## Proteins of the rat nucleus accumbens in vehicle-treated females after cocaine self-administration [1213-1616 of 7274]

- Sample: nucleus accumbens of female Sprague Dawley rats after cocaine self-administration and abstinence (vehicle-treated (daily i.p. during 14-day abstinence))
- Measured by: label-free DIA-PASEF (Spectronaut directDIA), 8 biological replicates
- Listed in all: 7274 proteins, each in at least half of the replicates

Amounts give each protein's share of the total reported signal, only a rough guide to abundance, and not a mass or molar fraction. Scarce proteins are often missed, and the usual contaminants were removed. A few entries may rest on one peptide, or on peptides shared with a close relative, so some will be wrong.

| gene name | share (%) | found in |
| --- | --- | --- |
| Acaa2 | 0.015 | 8/8 |
| Hmgb3 | 0.015 | 8/8 |
| Fundc1 | 0.015 | 8/8 |
| Hapln1 | 0.015 | 8/8 |
| Pip4k2b | 0.015 | 8/8 |
| ENSRNOG00000070381 | 0.015 | 8/8 |
| Aprt | 0.015 | 8/8 |
| Clasp2 | 0.015 | 8/8 |
| Mt-co1 | 0.015 | 8/8 |
| Hacd3 | 0.015 | 8/8 |
| Mtx1 | 0.015 | 8/8 |
| Ppp1r12a | 0.015 | 8/8 |
| Esd | 0.015 | 8/8 |
| Ap1m1 | 0.015 | 8/8 |
| Map7d2 | 0.015 | 8/8 |
| Ctnnb1 | 0.015 | 8/8 |
| Ntrk3 | 0.015 | 8/8 |
| Anxa3 | 0.014 | 8/8 |
| Cdk5 | 0.014 | 8/8 |
| Ndrg4 | 0.014 | 8/8 |
| Shmt2 | 0.014 | 8/8 |
| Cc2d1a | 0.014 | 8/8 |
| Ociad1 | 0.014 | 8/8 |
| Wdr13 | 0.014 | 8/8 |
| Tom1l2 | 0.014 | 8/8 |
| Hmgb1 | 0.014 | 8/8 |
| Lancl2 | 0.014 | 8/8 |
| Washc5 | 0.014 | 8/8 |
| Hras | 0.014 | 8/8 |
| Stx7 | 0.014 | 8/8 |
| Osbpl8 | 0.014 | 8/8 |
| Ighm | 0.014 | 8/8 |
| Kctd10 | 0.014 | 8/8 |
| Pkp4 | 0.014 | 8/8 |
| Khdrbs2 | 0.014 | 8/8 |
| Ap3s2 | 0.014 | 8/8 |
| Mtcl3 | 0.014 | 8/8 |
| Tcf20 | 0.014 | 8/8 |
| Uchl3 | 0.014 | 8/8 |
| Cops4 | 0.014 | 8/8 |
| Srsf7 | 0.014 | 8/8 |
| Nars1 | 0.014 | 8/8 |
| Rars1 | 0.014 | 8/8 |
| Slc30a3 | 0.014 | 8/8 |
| Wars1 | 0.014 | 8/8 |
| Naa35 | 0.014 | 8/8 |
| Palm3 | 0.014 | 8/8 |
| Ddx1 | 0.014 | 8/8 |
| Camk4 | 0.014 | 8/8 |
| Rpl5 | 0.014 | 8/8 |
| Ap3m2 | 0.014 | 8/8 |
| Abcf1 | 0.014 | 8/8 |
| Grb2 | 0.014 | 8/8 |
| Pfdn4 | 0.014 | 8/8 |
| Ndufs8 | 0.014 | 8/8 |
| Cacybp | 0.014 | 8/8 |
| Wdfy1 | 0.014 | 8/8 |
| Dbnl | 0.014 | 8/8 |
| Snrpd2 | 0.014 | 8/8 |
| Psmc3 | 0.014 | 8/8 |
| Rala | 0.014 | 8/8 |
| Olfm1 | 0.014 | 8/8 |
| Sri | 0.014 | 8/8 |
| Grin2b | 0.014 | 8/8 |
| Mgll | 0.014 | 8/8 |
| Plgrkt | 0.014 | 8/8 |
| Tbc1d24 | 0.014 | 8/8 |
| Xpo1 | 0.014 | 8/8 |
| Gabrb2 | 0.014 | 8/8 |
| Sarm1 | 0.014 | 8/8 |
| Sec31a | 0.014 | 8/8 |
| Gcn1 | 0.014 | 8/8 |
| Elavl1 | 0.014 | 8/8 |
| Gsk3b | 0.014 | 8/8 |
| Prickle2 | 0.014 | 8/8 |
| Ptpre | 0.014 | 8/8 |
| Tppp3 | 0.014 | 8/8 |
| Adss2 | 0.014 | 8/8 |
| Acp6 | 0.014 | 8/8 |
| Kif3a | 0.014 | 8/8 |
| Sh3pxd2b | 0.014 | 8/8 |
| Ufl1 | 0.014 | 8/8 |
| Acbd3 | 0.014 | 8/8 |
| Elp1 | 0.014 | 8/8 |
| Hars1 | 0.014 | 8/8 |
| Mccc2 | 0.014 | 8/8 |
| Aldh1b1 | 0.014 | 8/8 |
| Mycbp2 | 0.014 | 8/8 |
| Micos13 | 0.014 | 8/8 |
| Hmgn2 | 0.014 | 8/8 |
| Pnn | 0.014 | 8/8 |
| Thop1 | 0.014 | 8/8 |
| Nedd4l | 0.014 | 8/8 |
| Ccsap | 0.014 | 8/8 |
| Gabrb1 | 0.014 | 8/8 |
| Psmd2 | 0.014 | 8/8 |
| Snx4 | 0.014 | 8/8 |
| Chmp4b | 0.014 | 8/8 |
| Ube2d3 | 0.014 | 8/8 |
| Mtfr1l | 0.014 | 8/8 |
| Ttyh1 | 0.014 | 8/8 |
| Cmas | 0.014 | 8/8 |
| Cmpk2 | 0.014 | 8/8 |
| Tpp2 | 0.014 | 8/8 |
| Ptk2 | 0.014 | 8/8 |
| Git1 | 0.014 | 8/8 |
| Gng3 | 0.014 | 8/8 |
| Iqsec1 | 0.014 | 8/8 |
| Ogdhl | 0.014 | 8/8 |
| Mt-nd4 | 0.014 | 8/8 |
| Sar1b | 0.014 | 8/8 |
| Tial1 | 0.014 | 8/8 |
| Ap3d1 | 0.014 | 8/8 |
| Tcp1 | 0.014 | 8/8 |
| Fabp7 | 0.014 | 8/8 |
| Cpne6 | 0.014 | 8/8 |
| Lars1 | 0.014 | 8/8 |
| Phactr1 | 0.014 | 8/8 |
| Fez1 | 0.014 | 8/8 |
| Epb41 | 0.014 | 8/8 |
| Cops3 | 0.013 | 8/8 |
| Polr2b | 0.013 | 8/8 |
| Exoc4 | 0.013 | 8/8 |
| Hist3h2ba | 0.013 | 8/8 |
| Ehd3 | 0.013 | 8/8 |
| Smc1a | 0.013 | 8/8 |
| Cul5 | 0.013 | 8/8 |
| Eif2s1 | 0.013 | 8/8 |
| Pacsin2 | 0.013 | 8/8 |
| Csnk2a1 | 0.013 | 8/8 |
| Prpsap2 | 0.013 | 8/8 |
| Hycc2 | 0.013 | 8/8 |
| Erlin2 | 0.013 | 8/8 |
| Ccny | 0.013 | 8/8 |
| Slc25a14 | 0.013 | 8/8 |
| Tln2 | 0.013 | 8/8 |
| Cops5 | 0.013 | 8/8 |
| Cars1 | 0.013 | 8/8 |
| Mast3 | 0.013 | 8/8 |
| Strn | 0.013 | 8/8 |
| Dnpep | 0.013 | 8/8 |
| Myh9 | 0.013 | 8/8 |
| Chmp1b2 | 0.013 | 8/8 |
| Zfp483 | 0.013 | 8/8 |
| Capza1 | 0.013 | 8/8 |
| Epha6 | 0.013 | 8/8 |
| Gmpr | 0.013 | 8/8 |
| Acyp2 | 0.013 | 8/8 |
| Csrp1 | 0.013 | 8/8 |
| Picalm | 0.013 | 8/8 |
| Psmd13 | 0.013 | 8/8 |
| Nqo2 | 0.013 | 7/8 |
| Septin4 | 0.013 | 8/8 |
| Ghitm | 0.013 | 8/8 |
| Tmem65 | 0.013 | 8/8 |
| Rpl3 | 0.013 | 8/8 |
| Slc6a17 | 0.013 | 8/8 |
| Prmt1 | 0.013 | 8/8 |
| Anks1b | 0.013 | 8/8 |
| Endod1 | 0.013 | 8/8 |
| Ube2o | 0.013 | 8/8 |
| Bsg | 0.013 | 8/8 |
| Rab13 | 0.013 | 8/8 |
| Erh | 0.013 | 8/8 |
| Ryr1 | 0.013 | 8/8 |
| Dgkb | 0.013 | 8/8 |
| Coq8a | 0.013 | 8/8 |
| ENSRNOG00000064118 | 0.013 | 8/8 |
| Cfl2 | 0.013 | 8/8 |
| Eif4a2 | 0.013 | 8/8 |
| Tmod1 | 0.013 | 8/8 |
| Siah1 | 0.013 | 7/8 |
| Rpl35a | 0.013 | 8/8 |
| C2cd4c | 0.013 | 8/8 |
| Prkca | 0.013 | 8/8 |
| Chga | 0.013 | 8/8 |
| Mtarc2 | 0.013 | 8/8 |
| Cbx3 | 0.013 | 8/8 |
| Afmid | 0.013 | 8/8 |
| Mrps7 | 0.013 | 8/8 |
| Ubxn1 | 0.013 | 8/8 |
| Slc8a1 | 0.013 | 8/8 |
| Agap3 | 0.013 | 8/8 |
| Eprs1 | 0.013 | 8/8 |
| Nnt | 0.013 | 8/8 |
| Kcnab2 | 0.013 | 8/8 |
| Cluh | 0.013 | 8/8 |
| Rps15a | 0.013 | 8/8 |
| Sdcbp | 0.013 | 8/8 |
| Snrk | 0.013 | 8/8 |
| Nono | 0.013 | 8/8 |
| Pepd | 0.013 | 8/8 |
| Rbm39 | 0.013 | 8/8 |
| Ccdc93 | 0.013 | 8/8 |
| Tmem35a | 0.013 | 8/8 |
| Lmnb1 | 0.013 | 8/8 |
| Mug1 | 0.013 | 8/8 |
| Zhx3 | 0.013 | 8/8 |
| Tmlhe | 0.013 | 8/8 |
| Gabra1 | 0.013 | 8/8 |
| Pgls | 0.013 | 8/8 |
| Rpl31 | 0.013 | 8/8 |
| Coro1c | 0.013 | 8/8 |
| Acadl | 0.013 | 8/8 |
| Trim28 | 0.013 | 8/8 |
| Nudc | 0.013 | 8/8 |
| Txnrd2 | 0.013 | 8/8 |
| Marcksl1 | 0.013 | 8/8 |
| Naca | 0.013 | 8/8 |
| Nomo1 | 0.013 | 8/8 |
| Klc2 | 0.013 | 8/8 |
| Ppp1r9a | 0.013 | 8/8 |
| Rap1gap2 | 0.013 | 8/8 |
| Rpl14 | 0.013 | 8/8 |
| Erlin1 | 0.013 | 8/8 |
| Ppm1h | 0.013 | 8/8 |
| Erc2 | 0.013 | 8/8 |
| Rida | 0.013 | 8/8 |
| Ralb | 0.013 | 8/8 |
| Kng2 | 0.013 | 8/8 |
| Purb | 0.013 | 6/8 |
| Dync1li1 | 0.013 | 8/8 |
| Tmx3 | 0.013 | 8/8 |
| Mix23 | 0.013 | 8/8 |
| Snx2 | 0.013 | 8/8 |
| Alg5 | 0.013 | 8/8 |
| Slc25a17 | 0.013 | 8/8 |
| Naxe | 0.013 | 8/8 |
| Pi4k2a | 0.013 | 8/8 |
| Ipo7 | 0.013 | 8/8 |
| Set | 0.013 | 8/8 |
| Ttc9c | 0.013 | 8/8 |
| Cul2 | 0.013 | 8/8 |
| Rpl17 | 0.013 | 8/8 |
| Tbca | 0.013 | 8/8 |
| Capg | 0.013 | 8/8 |
| Nudt3 | 0.013 | 8/8 |
| Syt7 | 0.013 | 8/8 |
| Scrn2 | 0.013 | 8/8 |
| Sec22b | 0.013 | 8/8 |
| Sub1 | 0.013 | 8/8 |
| Rcc2 | 0.013 | 8/8 |
| Hnrnpm | 0.013 | 8/8 |
| Gucy1b1 | 0.013 | 8/8 |
| Atp5mc1/Atp5mc2/Atp5mc3 | 0.013 | 8/8 |
| Nit2 | 0.013 | 8/8 |
| Stoml2 | 0.013 | 8/8 |
| Pa2g4 | 0.013 | 8/8 |
| Tma7 | 0.013 | 8/8 |
| Ppp1cc | 0.012 | 8/8 |
| Safb | 0.012 | 8/8 |
| Rad50 | 0.012 | 8/8 |
| Arrb1 | 0.012 | 8/8 |
| Nos1 | 0.012 | 8/8 |
| Lgalsl | 0.012 | 8/8 |
| Sh3gl1 | 0.012 | 8/8 |
| Tspan7 | 0.012 | 8/8 |
| Ticam2 | 0.012 | 6/8 |
| Tomm34 | 0.012 | 8/8 |
| Ak5 | 0.012 | 8/8 |
| Crk | 0.012 | 8/8 |
| Slc6a6 | 0.012 | 8/8 |
| Entpd3 | 0.012 | 8/8 |
| Cspg5 | 0.012 | 8/8 |
| Hsdl2 | 0.012 | 8/8 |
| Washc2c | 0.012 | 8/8 |
| Cdh13 | 0.012 | 8/8 |
| Tk2 | 0.012 | 8/8 |
| Gpc6 | 0.012 | 8/8 |
| Tsc2 | 0.012 | 8/8 |
| Rab1b | 0.012 | 8/8 |
| Hdac6 | 0.012 | 8/8 |
| Epb41l2 | 0.012 | 8/8 |
| Cpne3 | 0.012 | 8/8 |
| Lxn | 0.012 | 8/8 |
| Gaa | 0.012 | 8/8 |
| Rpsa | 0.012 | 8/8 |
| Ache | 0.012 | 8/8 |
| Flot1 | 0.012 | 8/8 |
| Itpr1 | 0.012 | 8/8 |
| Atl3 | 0.012 | 8/8 |
| Tanc2 | 0.012 | 8/8 |
| Gdpd1 | 0.012 | 8/8 |
| Nrbp2 | 0.012 | 8/8 |
| Acad9 | 0.012 | 8/8 |
| Mia3 | 0.012 | 8/8 |
| Hsd17b11 | 0.012 | 8/8 |
| Gmppb | 0.012 | 8/8 |
| Skp1 | 0.012 | 8/8 |
| Diras1 | 0.012 | 8/8 |
| Adprs | 0.012 | 8/8 |
| Triqk | 0.012 | 8/8 |
| Ipo5 | 0.012 | 8/8 |
| Nrbp1 | 0.012 | 8/8 |
| Clstn1 | 0.012 | 8/8 |
| Hadhb | 0.012 | 8/8 |
| Rgs6 | 0.012 | 8/8 |
| Hbe1 | 0.012 | 7/8 |
| Gpd1l | 0.012 | 8/8 |
| Ppp5c | 0.012 | 8/8 |
| Nampt | 0.012 | 8/8 |
| Kgd4 | 0.012 | 8/8 |
| Mras | 0.012 | 8/8 |
| Rabgap1 | 0.012 | 8/8 |
| Agap2 | 0.012 | 8/8 |
| Pspc1 | 0.012 | 8/8 |
| Kif2a | 0.012 | 8/8 |
| Nap1l4 | 0.012 | 8/8 |
| Slc25a1 | 0.012 | 8/8 |
| Tmem132b | 0.012 | 8/8 |
| Cd82 | 0.012 | 8/8 |
| Eml1 | 0.012 | 8/8 |
| Llgl1 | 0.012 | 8/8 |
| Plpbp | 0.012 | 8/8 |
| Eftud2 | 0.012 | 8/8 |
| Ptpa | 0.012 | 8/8 |
| Psmd11 | 0.012 | 8/8 |
| Ttc7b | 0.012 | 8/8 |
| Stx12 | 0.012 | 8/8 |
| Ssr4 | 0.012 | 8/8 |
| Ubr1 | 0.012 | 8/8 |
| Colec12 | 0.012 | 8/8 |
| Sgsm1 | 0.012 | 8/8 |
| ENSRNOG00000064158 | 0.012 | 8/8 |
| Prxl2a | 0.012 | 8/8 |
| Myo6 | 0.012 | 8/8 |
| Sec24c | 0.012 | 8/8 |
| Prkar1a | 0.012 | 8/8 |
| P4hb | 0.012 | 8/8 |
| Fbxo2 | 0.012 | 8/8 |
| Snx5 | 0.012 | 8/8 |
| Tpm4 | 0.012 | 8/8 |
| Gatc | 0.012 | 8/8 |
| Eif5 | 0.012 | 8/8 |
| Pdcd10 | 0.012 | 8/8 |
| Ndrg1 | 0.012 | 8/8 |
| Iqgap2 | 0.012 | 8/8 |
| Grm5 | 0.012 | 8/8 |
| Rcn2 | 0.012 | 8/8 |
| Pals2 | 0.012 | 8/8 |
| Map4k4 | 0.012 | 8/8 |
| Ankrd34a | 0.012 | 8/8 |
| Pak1 | 0.012 | 8/8 |
| Lhpp | 0.012 | 8/8 |
| Map1lc3a | 0.012 | 8/8 |
| Tnc | 0.012 | 8/8 |
| Dock3 | 0.012 | 8/8 |
| Cacna2d3 | 0.012 | 8/8 |
| Gsk3a | 0.012 | 8/8 |
| Snph | 0.012 | 8/8 |
| Atp11c | 0.012 | 8/8 |
| Rab5c | 0.012 | 8/8 |
| Rps27 | 0.012 | 8/8 |
| Rpl36a | 0.012 | 8/8 |
| Ctnna2 | 0.012 | 8/8 |
| Rabep1 | 0.012 | 8/8 |
| Psd | 0.012 | 8/8 |
| Arf5 | 0.012 | 8/8 |
| Ociad2 | 0.012 | 8/8 |
| Rnf5 | 0.012 | 8/8 |
| Dync1i1 | 0.012 | 8/8 |
| Kpna3 | 0.012 | 8/8 |
| Mark2 | 0.012 | 8/8 |
| Hpx | 0.012 | 8/8 |
| Braf | 0.012 | 8/8 |
| Cox7a2 | 0.012 | 8/8 |
| Acan | 0.012 | 8/8 |
| Mcts1 | 0.011 | 8/8 |
| Dclk1 | 0.011 | 8/8 |
| Mtch1 | 0.011 | 8/8 |
| Vps26b | 0.011 | 8/8 |
| Ppfia4 | 0.011 | 8/8 |
| Ap1g1 | 0.011 | 8/8 |
| Pdap1 | 0.011 | 8/8 |
| Ppa1 | 0.011 | 8/8 |
| Gspt2 | 0.011 | 8/8 |
| Rpl30 | 0.011 | 8/8 |
| Tsfm | 0.011 | 8/8 |
| Gabbr2 | 0.011 | 8/8 |
| Eps15l1 | 0.011 | 8/8 |
| Adrm1 | 0.011 | 8/8 |
| Diras2 | 0.011 | 8/8 |
| Vamp1 | 0.011 | 8/8 |
| Hibch | 0.011 | 8/8 |
| Cdh8 | 0.011 | 8/8 |
| Brsk2 | 0.011 | 8/8 |
| Ap3b1 | 0.011 | 8/8 |
| Htra2 | 0.011 | 8/8 |
| Slc17a7 | 0.011 | 8/8 |
| Plpp3 | 0.011 | 8/8 |
| Rpl10a | 0.011 | 8/8 |
| Pdk2 | 0.011 | 8/8 |
| Ube2v1 | 0.011 | 8/8 |
| Gpt2 | 0.011 | 8/8 |
| Acsbg1 | 0.011 | 8/8 |
| Dusp3 | 0.011 | 8/8 |
| Rogdi | 0.011 | 8/8 |
| Wwc1 | 0.011 | 8/8 |
| Dnajc11 | 0.011 | 8/8 |
| Niban2 | 0.011 | 8/8 |
| Syt2 | 0.011 | 8/8 |
| Ptpn11 | 0.011 | 8/8 |
| Serpinb6a | 0.011 | 8/8 |
| Plcl1 | 0.011 | 8/8 |